Title: TG 18:0_18:1_20:5

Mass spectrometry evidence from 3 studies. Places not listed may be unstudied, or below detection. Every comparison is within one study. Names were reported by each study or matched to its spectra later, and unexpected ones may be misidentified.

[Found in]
bone (Homo sapiens)  1 study
HCT116 spheroids (Homo sapiens)  1 study
HT-29 spheroids (Homo sapiens)  1 study
liver (Mus musculus)  1 study